## PLSCR – Phospholipid scramblase in Plasmodium falciparum

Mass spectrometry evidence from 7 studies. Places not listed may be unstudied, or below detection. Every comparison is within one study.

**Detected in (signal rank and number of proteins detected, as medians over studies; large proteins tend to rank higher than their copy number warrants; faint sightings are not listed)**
stage V gametocytes; no. 520 of 2300 (1 study)
ookinetes; no. 470 of 1400 (1 study)
cultured cells; no. 860 of 3800 (2 studies, 830 to 890)
gametocytes; no. 840 of 3300 (2 studies, 520 to 1200)
asexual blood stage (Plasmodium falciparum with Homo sapiens); no. 2900 of 5900 (1 study)

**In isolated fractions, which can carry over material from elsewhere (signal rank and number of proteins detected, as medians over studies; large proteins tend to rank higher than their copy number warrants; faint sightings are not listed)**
gametocytes, 25-35% sucrose fraction; no. 100 of 1600 (1 study)
gametocytes, 35-45% sucrose fraction; no. 240 of 1700 (1 study)
gametocytes, 45-60% sucrose fraction; no. 260 of 1700 (1 study)